## PA14_43600 (Putative thioesterase) in Pseudomonas aeruginosa

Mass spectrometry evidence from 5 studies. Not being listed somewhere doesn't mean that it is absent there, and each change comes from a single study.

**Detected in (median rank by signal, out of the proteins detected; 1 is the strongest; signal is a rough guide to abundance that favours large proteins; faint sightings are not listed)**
pellicle biofilm; rank 440 of 1800 (1 study)
cultured cells; rank 1400 of 2700 (5 studies, 760 to 2100)

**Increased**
nutrient-replete growth vs 48 h nitrogen starvation [Pseudomonas aeruginosa UCBPP-PA14 cells in MOPS minimal medium]: 2.1× (n=4)